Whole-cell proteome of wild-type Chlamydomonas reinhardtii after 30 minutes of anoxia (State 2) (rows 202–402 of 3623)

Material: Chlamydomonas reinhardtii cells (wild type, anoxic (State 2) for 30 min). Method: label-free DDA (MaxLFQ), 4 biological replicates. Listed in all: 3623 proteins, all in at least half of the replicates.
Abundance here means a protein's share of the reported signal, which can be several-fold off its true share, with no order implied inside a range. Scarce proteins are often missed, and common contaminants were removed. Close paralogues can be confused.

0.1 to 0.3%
CAH1, Carbonic anhydrase 1
CHLRE_01g027000v5, RPL11 Cytosolic 80S ribosomal protein L11 aka Cre01.g027000_4532.1
CHLRE_01g045550v5, APE2 solute carrier family 35 protein aka TPT3 aka Cre01.g045550_4532.1
CHLRE_01g051500v5, Uncharacterized protein
CHLRE_02g083950v5, PSRP3 Plastid-specific ribosomal protein 3 aka Cre02.g083950_4532.1
CHLRE_02g097900v5, AST3 Aspartate aminotransferase aka Cre02.g097900_4532.1
CHLRE_02g141400v5, PCK1 Phosphoenolpyruvate carboxykinase aka Cre02.g141400_4532.1
CHLRE_02g142687v5, FAP332 Flagellar Associated Protein 332 aka Cre02.g142687_4532.1 aka Cre02.g142687.t1.1 aka Cre12.g486250.t1.2 aka Cre12.g486250_4532.1
CHLRE_03g149100v5, CIS2 Citrate synthase, glyoxysomal/microbody form
CHLRE_03g164000v5, ANR1 Anaerobiosis-Related protein 1 aka Cre03.g164000_4532.2 aka Cre03.g164000_4532.3
CHLRE_04g214503v5, __unknown protein__ aka Cre04.g214503_4532.1 aka Cre04.g214503.t2.1 aka Cre04.g214503_4532.2 aka Cre04.g214503_4532.3
CHLRE_04g231222v5, CPN60A Chaperonin 60A
CHLRE_05g243800v5, PSB27 conserved expressed protein involved in PSII biogenesis aka Cre05.g243800_4532.1
CHLRE_06g261450v5, High mobility group protein
CHLRE_08g358526v5, AAA1 Plastidic ADP/ATP translocase aka Cre08.g358526_4532.1
CHLRE_09g416150v5, ASA7 Mitochondrial F1F0 ATP synthase associated protein 7 aka Cre09.g416150_4532.3
CHLRE_10g422150v5, __unknown protein__
CHLRE_12g494750v5, PRPS20 Chloroplast ribosomal protein S2 aka Cre12.g494750_4532.1
CHLRE_12g495951v5, CYN20-3 Cyclophilin aka CYN20C aka Cre12.g495951_4532.2 aka Cre12.g495951.t2.1
CHLRE_12g511900v5, RPE1 Ribulose phosphate-3-epimerase, chloroplast precursor aka Cre12.g511900_4532.1 aka Cre12.g511900_4532.2
CHLRE_12g556050v5, PRPL9 Chloroplast ribosomal protein L9
CHLRE_14g612450v5, PRPL15 Chloroplast ribosomal protein L15 aka Cre14.g612450_4532.1
CHLRE_14g621450v5, RPL5 Cytosolic 80S ribosomal protein L5 aka Cre14.g621450_4532.1
CHLRE_48g761197v5, __unknown protein__ aka PRPL3 aka Cre48.g761197_4532.1
Cre11.g801318_4532.1, PSBW1 Photosystem II reaction center W protein, chloroplastic
Cre13.g565800.t1.2, UPT1 UDP-Arabinosyl mutase. . aka Cre13.g565800_4532.1
Cre16.g801914_4532.1, __unknown protein__ aka Cre16.g801914_4532.2
CreCp.g802273_4532.1, rpl23 50S ribosomal protein L23
CreCp.g802274_4532.1, rpl2 50S ribosomal protein L2
CreCp.g802275_4532.1, rps19 30S ribosomal protein S19
P53498, Actin

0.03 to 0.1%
CHLRE_01g004300v5, ASN1 Asparagine synthase aka Cre01.g004300_4532.1
CHLRE_01g004500v5, LEU1 Isopropylmalate dehydratase, large subunit aka LEU1L aka Cre01.g004500_4532.1
CHLRE_01g005150v5, SGA1 Serine glyoxylate aminotransferase
CHLRE_01g016514v5, Dihydrolipoyl dehydrogenase
CHLRE_01g033550v5, PDI2 Protein disulfide isomerase aka Cre01.g033550_4532.2
CHLRE_01g039300v5, RB47 Polyadenylate-binding protein RB47 aka Cre01.g039300_4532.1
CHLRE_01g040000v5, RPL26 Cytosolic 80S ribosomal protein L26 aka Cre01.g040000_4532.1
CHLRE_01g042200v5, __unknown protein__ aka PBAS1 aka Cre01.g042200_4532.2
CHLRE_01g044800v5, PFL1 Pyruvate-formate lyase
CHLRE_01g050950v5, __unknown protein__
CHLRE_01g052100v5, PRPL18 Chloroplast ribosomal protein L18 aka Cre01.g052100_4532.1
CHLRE_02g076250v5, EFG1 Chloroplast elongation factor G aka Cre02.g076250_4532.1
CHLRE_02g076350v5, ATPVB Vacuolar ATP synthase subunit B aka ATPVB1 aka Cre02.g076350_4532.1
CHLRE_02g077300v5, NOP1 Nucleolar protein, Component of C/D snoRNPs aka Cre02.g077300_4532.1
CHLRE_02g077850v5, FAP212 Flagellar Associated Protein 212
CHLRE_02g080700v5, BIP1 Endoplasmic reticulum associated Hsp70 protein aka Cre02.g080700_4532.1
CHLRE_02g091050v5, ALAD Delta-aminolevulinic acid dehydratase aka ALAD1 aka Cre02.g091050_4532.1
CHLRE_02g108850v5, PRPL17 Chloroplast ribosomal protein L17 aka Cre02.g108850_4532.1
CHLRE_02g113200v5, GLN1 Glutamine synthetase
CHLRE_02g118950v5, PRPS17 Chloroplast ribosomal protein S17 aka Cre02.g118950_4532.1
CHLRE_02g119550v5, NIP1 NaCl-inducible protein
CHLRE_02g143307v5, CLPC1 ClpC chaperone, Hsp100 family aka Cre02.g143307_4532.2
CHLRE_03g157700v5, COX5C Mitochondrial cytochrome c oxidase 11 kD subunit aka Cre03.g157700_4532.1
CHLRE_03g158900v5, DLA2 dihydrolipoamide acetyltransferase, possibly plastidic aka Cre03.g158900_4532.1
CHLRE_03g172000v5, KAR1 3-oxoacy-[acyl-carrier-protein] reductase aka Cre03.g172000_4532.1
CHLRE_03g175400v5, PGI1 Phosphoglucose isomerase aka Cre03.g175400_4532.1
CHLRE_03g187450v5, RPI1 Ribose-5-phosphate isomerase aka Cre03.g187450_4532.1
CHLRE_03g189800v5, CYN38 Peptidyl-prolyl cis-trans isomerase, cyclophilin-type aka Cre03.g189800_4532.1
CHLRE_03g191050v5, RAN1 Ran-like small GTPase aka Cre03.g191050_4532.1
CHLRE_03g195650v5, PRPS10 Chloroplast Ribosomal Protein S1 aka Cre03.g195650_4532.1
CHLRE_03g199535v5, low molecular mass early light-induced protein
CHLRE_03g204601v5, FAP278 Flagellar Associated Protein 278
CHLRE_03g206600v5, AAD1 Acetohydroxyacid dehydratase aka Cre03.g206600_4532.1
CHLRE_04g222700v5, Elongation Factor 3 and ABC transporter aka EF3 aka Cre04.g222700_4532.1
CHLRE_05g233800v5, TSG1 Glycyl-tRNA synthetase aka Cre05.g233800_4532.1 aka Cre05.g233800_4532.2
CHLRE_05g233900v5, APX4 Ascorbate peroxidase aka Cre05.g233900_4532.1
CHLRE_05g233950v5, CGL129 Conserved in the Green Lineage
CHLRE_05g237450v5, PSRP1 Plastid-specific ribosomal protein 1 aka Cre05.g237450_4532.2
CHLRE_06g249250v5, RPL7AE Cytosolic 80S ribosomal protein L7ae aka Cre06.g249250_4532.1
CHLRE_06g256250v5, TEF14 Thylakoid lumenal protein aka Cre06.g256250_4532.1
CHLRE_06g257150v5, RPL37A Cytosolic 80S ribosomal protein L37a
CHLRE_06g259850v5, PRPL29 Putative chloroplast ribosomal protein L29 aka Cre06.g259850_4532.1
CHLRE_06g262700v5, QCR7 Ubiquinol:cytochrome c oxidoreductase 14 kDa subunit, mitochondrial aka Cre06.g262700_4532.1
CHLRE_06g264300v5, PRPS15 Chloroplast ribosomal protein S15 aka Cre06.g264300_4532.1
CHLRE_06g264350v5, PRPL13 Chloroplast ribosomal protein L13 aka Cre06.g264350_4532.1
CHLRE_06g265800v5, PRPL28 Chloroplast ribosomal protein L28, imported to chloroplast aka Cre06.g265800_4532.1
CHLRE_06g272050v5, PGM1 Phosphoglycerate mutase, 2,3-bisphosphoglycerate-independent aka GPM1 aka Cre06.g272050_4532.2
CHLRE_06g272850v5, PRPL10 Chloroplast ribosomal protein L1 aka MRPL10 aka Cre06.g272850_4532.1
CHLRE_06g275100v5, Nucleolin aka Cre06.g275100_4532.1
CHLRE_06g278185v5, UGD2 UDP-glucose dehydrogenase aka Cre06.g278185_4532.1
CHLRE_06g285401v5, FAP355 Histone-like Flagellar Associated protein aka Cre06.g285401_4532.1
CHLRE_06g300700v5, Flavin reductase aka Cre06.g300700_4532.1
CHLRE_06g306300v5, CHLI1 Magnesium chelatase subunit I, isoform 1 aka Cre06.g306300_4532.1
CHLRE_06g308500v5, CMP2 Carbamoyl phosphate synthase, small subunit aka Cre06.g308500_4532.1
CHLRE_07g325746v5, RPL38 Ribosomal protein L38 aka Cre07.g325746_4532.1
CHLRE_07g338050v5, ASA3 Mitochondrial F1F0 ATP synthase associated protein 3 aka Cre07.g338050_4532.1
CHLRE_07g339150v5, Uncharacterized protein
CHLRE_07g340200v5, PGRL1 Proton-gradient related-like aka Cre07.g340200_4532.1
CHLRE_07g340350v5, ASA1 Mitochondrial F1F0 ATP synthase associated protein 1 aka Cre07.g340350_4532.1 aka Cre07.g340350_4532.2
CHLRE_07g343700v5, OGD2 Dihydrolipoamide succinyltransferase, oxoglutarate dehydrogenase E2 component aka Cre07.g343700_4532.1 aka Cre07.g343700_4532.4 aka Cre07.g343700_4532.3
CHLRE_07g349200v5, __unknown protein__ aka Cre07.g349200_4532.1
CHLRE_07g349350v5, __unknown protein__ aka Cre07.g349350_4532.1 aka Cre07.g349350_4532.2
CHLRE_08g358562v5, CPN20 Chaperonin 20 aka Cre08.g358562_4532.1
CHLRE_08g358580v5, CMP1 Carbamoyl phosphate synthase, large subunit aka Cre08.g358580_4532.1 aka Cre08.g358580_4532.2
CHLRE_08g359350v5, CARB1 Biotin carboxylase aka BC1 aka Cre08.g359350_4532.1
CHLRE_08g365600v5, Phosphomethylpyrimidine kinase
CHLRE_08g367600v5, OASTL1 O-acetylserine (Thiol)-lyase/cysteine synthase
CHLRE_09g387726v5, AST1 Aspartate aminotransferase aka Cre09.g387726_4532.1 aka Cre09.g387726_4532.2
CHLRE_09g389689v5, ASD1 Aspartate semialdehyde dehydrogenase aka Cre09.g389689_4532.1
CHLRE_09g392867v5, FMG2 Flagella Membrane Glycoprotein 1B aka FMG1B aka Cre09.g392867_4532.5
CHLRE_09g394450v5, Ran-binding protein 1 aka Cre09.g394450_4532.1
CHLRE_09g401886v5, __unknown protein__ aka Cre09.g401886_4532.1
CHLRE_09g402300v5, ASA8 Mitochondrial F1F0 ATP synthase associated protein 8 aka Cre09.g402300_4532.1
CHLRE_09g415550v5, ASA2 Mitochondrial F1F0 ATP synthase associated protein 2 aka Cre09.g415550_4532.1
CHLRE_09g415950v5, PRPL6 Chloroplast ribosomal protein L6 aka MRPL6 aka Cre09.g415950_4532.1
CHLRE_09g416050v5, AGS1 Argininosuccinate synthase aka Cre09.g416050_4532.1
CHLRE_09g416350v5, Nucleosome assembly protein aka Cre09.g416350_4532.1
CHLRE_10g427700v5, HEL47 DEAD box ATP-dependent RNA helicase aka Cre10.g427700_4532.1 aka Cre10.g427700_4532.4
CHLRE_10g430400v5, RPL37 Cytosolic 80S ribosomal protein L37 aka Cre10.g430400_4532.4
CHLRE_10g433600v5, __unknown protein__ aka Cre10.g433600_4532.1
CHLRE_10g451900v5, THS1 Threonine synthase aka Cre10.g451900_4532.1 aka Cre10.g451900_4532.2 aka Cre10.g451900_4532.3 aka Cre10.g451900_4532.4
CHLRE_10g456100v5, AGG3 Aggregation 3 aka Cre10.g456100_4532.2
CHLRE_10g456200v5, RPS24 Cytosolic 80S ribosomal protein S24 aka Cre10.g456200_4532.1
CHLRE_10g461050v5, H(+)-transporting two-sector ATPase
CHLRE_11g467617v5, LCI19 Gamma hydroxybutyrate dehydrogenase aka Cre11.g467617_4532.1
CHLRE_11g467707v5, ATP16 Mitochondrial F1F0 ATP synthase, delta subunit
CHLRE_11g468550v5, ATPVG Vacuolar ATP synthase subunit G aka ATPVG1 aka Cre11.g468550_4532.1
CHLRE_11g468750v5, CPLD48 Conserved in the Plant Lineage and Diatoms aka Cre11.g468750_4532.1
CHLRE_11g479500v5, PRPL4 Chloroplast ribosomal protein L4 aka Cre11.g479500_4532.1
CHLRE_12g485800v5, AAA+ ATPase domain-containing protein
CHLRE_12g493950v5, PRPS13 Chloroplast ribosomal protein S13 aka Cre12.g493950_4532.1
CHLRE_12g494450v5, PRPS16 Chloroplast ribosomal protein S16 aka Cre12.g494450_4532.1
CHLRE_12g494850v5, ADK3 Adenylate kinase aka Cre12.g494850_4532.1
CHLRE_12g495850v5, HBD1 3-hydroxybutyrate dehydrogenase aka Cre12.g495850_4532.1
CHLRE_12g497300v5, CAS1 Rhodanese-like Ca-sensing receptor aka Cre12.g497300_4532.1 aka Cre12.g497300.t1.2
CHLRE_12g509050v5, PSBP3 PsbP-like protein of thylakoid lumen aka Cre12.g509050_4532.1
CHLRE_12g509750v5, MPPA2 Mitochondrial processing peptidase alpha subunit and Complex III Core II subunit aka QCR2 aka Cre12.g509750_4532.1 aka Cre12.g509750_4532.2
CHLRE_12g510650v5, FBP2 Fructose-1,6-bisphosphatase
CHLRE_12g510800v5, CHLI2 Magnesium chelatase subunit I, isoform 2 aka Cre12.g510800_4532.1
CHLRE_12g514050v5, GSF1 Ferredoxin-dependent glutamate synthase aka Cre12.g514050_4532.1
CHLRE_12g517150v5, MET16 Adenylylphosphosulfate reductase aka APSR1 aka Cre12.g517150_4532.1
CHLRE_12g519100v5, ACC1 Acetyl-CoA carboxylase aka Cre12.g519100_4532.1
CHLRE_12g519300v5, TEF9 conserved expressed protein, possible chloroplast localization
CHLRE_12g523850v5, QCR1 Mitochondrial processing peptidase beta subunit and Complex III Core I subunit aka Cre12.g523850_4532.1
CHLRE_12g525200v5, NOP56 Nucleolar protein, Component of C/D snoRNPs aka Cre12.g525200_4532.1
CHLRE_12g529400v5, RPS27E1 Cytosolic 80S ribosomal protein S27, isoform A aka Cre12.g529400_4532.1
CHLRE_12g534450v5, CGL86 forkhead-associated domain-containing protein aka Cre12.g534450_4532.1
CHLRE_12g534800v5, GCSP Glycine cleavage system, P protein aka GCSP1 aka Cre12.g534800_4532.1
CHLRE_13g567450v5, HON1 Histone H1 aka Cre13.g567450_4532.1
CHLRE_13g578501v5, __unknown protein__
CHLRE_13g581600v5, ASA4 Mitochondrial F1F0 ATP synthase associated protein 4 aka Cre13.g581600_4532.1
CHLRE_13g588100v5, CYN19-3 Cyclophilin aka CYN19C aka Cre13.g588100_4532.1
CHLRE_13g604650v5, __unknown protein__ aka Cre13.g604650_4532.1 aka Cre13.g604650.t2.1 aka Cre13.g604650_4532.2
CHLRE_14g612633v5, PHC58 Pherophorin-chlamydomonas homolog 58
CHLRE_14g619133v5, __unknown protein__ aka SDH1 aka Cre14.g619133_4532.1
CHLRE_14g620600v5, PHC2 Pherophorin-chlamydomonas homolog 2
CHLRE_14g621650v5, MCT1 Malonyl-CoA:acyl-carrier-protein transacylase
CHLRE_14g630847v5, TAL2 Putative transaldolase, plastid form aka Cre14.g630847_4532.2
CHLRE_15g635850v5, ATP3 Mitochondrial F1F0 ATP synthase, gamma subunit
CHLRE_15g643550v5, PDX1 Pyridoxin biosynthesis protein aka Cre15.g643550_4532.8 aka Cre15.g643550_4532.2 aka Cre15.g643550_4532.4 aka Cre15.g643550_4532.5
CHLRE_16g650550v5, FAP103 Flagellar Associated Protein 103 aka Cre16.g650550_4532.1 aka Cre16.g650550.t1.2
CHLRE_16g652550v5, PRPL24 Chloroplast ribosomal protein L24 aka Cre16.g652550_4532.1
CHLRE_16g659950v5, PRPS5 Chloroplast Ribosomal Protein S5 aka Cre16.g659950_4532.1
CHLRE_16g661850v5, __unknown protein__
CHLRE_16g663900v5, PBGD1 Porphobilinogen deaminase aka Cre16.g663900_4532.1
CHLRE_16g673109v5, ACP1 Acyl-carrier protein, mitochondrial aka Cre16.g673109_4532.1
CHLRE_16g673729v5, CPN11 Chaperonin 11, probably chloroplastic aka Cre16.g673729_4532.1
CHLRE_16g675550v5, FKB16-2 Peptidyl-prolyl cis-trans isomerase, FKBP-type aka FKB16B aka Cre16.g675550_4532.1
CHLRE_16g675650v5, ALD8 Aldehyde dehydrogenase aka ALDH6 aka Cre16.g675650_4532.1
CHLRE_16g680000v5, ATP5 Mitochondrial ATP synthase subunit 5, OSCP subunit aka Cre16.g680000_4532.1
CHLRE_16g690431v5, __unknown protein__ aka Cre16.g690431_4532.1 aka Cre16.g690431.t2.1 aka Cre16.g690431_4532.2 aka Cre16.g690431_4532.3 aka Cre16.g690431_4532.4
CHLRE_17g702950v5, GPR1/FUN34/YaaH family membrane protein aka GFY5 aka Cre17.g702950_4532.1 aka Cre17.g702950_4532.2
CHLRE_17g713200v5, OMT2 Oxoglutarate:malate antiporter aka Cre17.g713200_4532.1 aka Cre17.g713200_4532.2
CHLRE_17g715250v5, BCC1 Acetyl-CoA biotin carboxyl carrier
CHLRE_17g719000v5, UAP56 Exon junction complex component, UAP56 DEAD/DEAH box helicase homolog aka Cre17.g719000_4532.1
CHLRE_17g720050v5, FTSH2 membrane AAA-metalloprotease, chloroplast
CHLRE_17g721300v5, ASA5 Mitochondrial F1F0 ATP synthase associated protein 5 aka Cre17.g721300_4532.1 aka Cre17.g721300_4532.2 aka Cre17.g721300_4532.3
CHLRE_17g721500v5, STA2 Granule-bound starch synthase I aka GBSS1A aka Cre17.g721500_4532.1
CHLRE_17g734450v5, PRPL19 Chloroplast ribosomal protein L19 aka Cre17.g734450_4532.1
CHLRE_17g734500v5, ATPVE Vacuolar ATP synthase subunit E aka ATPVE1 aka Cre17.g734500_4532.1
CHLRE_18g749847v5, DLD1 Dihydrolipoyl dehydrogenase aka Cre18.g749847_4532.1 aka Cre18.g749847.t2.1
Cre01.g029300.t1.2, TPIC1 Triose phosphate isomerase aka Cre01.g029300_4532.1
Cre03.g188250.t1.2, STA6 ADP-glucose pyrophosphorylase small subunit
Cre06.g307500.t1.1, LCIC Low-CO2 inducible protein C aka LCIC1 aka Cre06.g307500_4532.1 aka Cre06.g307500_4532.3
Cre06.g309100.t1.2, CPN60C Chaperonin 60C aka Cre06.g309100_4532.1
Cre07.g336950.t1.1, PHO2 Starch phosphorylase aka PHOA2 aka Cre07.g336950_4532.1
Cre08.g367400.t1.1, LHCSR3.2 Stress-related chlorophyll a/b binding protein 3 aka LHCSR3B aka Cre08.g367400_4532.1 aka Cre08.g367500.t1.1 aka Cre08.g367500_4532.1
Cre09.g410700.t1.2, MDY5 NADP-Malate Dehydrogenase aka MDH5 aka Cre09.g410700_4532.1 aka Cre09.g410700_4532.2 aka Cre09.g410700_4532.3
Cre11.g467573.t1.1, LHCA3 light-harvesting chlorophyll-a/b protein of photosystem I (Type III) aka Cre11.g467573_4532.1
Cre12.g483700.t1.2, RB38 Chloroplast-targeted RNA-binding protein aka Cre12.g483700.t2.1
Cre13.g605150.t1.2, MSD2 Mn superoxide dismutase aka Cre13.g605150_4532.2
Cre16.g691850.t1.2, COX90 Mitochondrial cytochrome c oxidase subunit aka Cre16.g691850_4532.1 aka Cre16.g691850_4532.2
CreCp.g802268_4532.1, rpl20 50S ribosomal protein L20
CreCp.g802276_4532.1, rpl16 50S ribosomal protein L16
CreCp.g802278_4532.1, rpl5 50S ribosomal protein L5
CreCp.g802279_4532.1, rps8 30S ribosomal protein S8
CreCp.g802287_4532.1, atpE ATP synthase epsilon chain
CreCp.g802299_4532.1, rps2 30S ribosomal protein S2
CreCp.g802300_4532.1, rps18 30S ribosomal protein S18
CreCp.g802318_4532.1, atpF ATP synthase CF0 B subunit
CreCp.g802327_4532.1, atpI ATPase IV subunit
GSA, Glutamate-1-semialdehyde 2,1-aminomutase, chloroplastic
P05434, Caltractin
PETE, Plastocyanin, chloroplastic
PETs, Polyprotein of EF-Ts, chloroplastic
PORA, Protochlorophyllide reductase, chloroplastic
PURA, Adenylosuccinate synthetase, chloroplastic
Q9STD3, Calreticulin
SODA, Superoxide dismutase [Mn], mitochondrial
TRXH, Thioredoxin H-type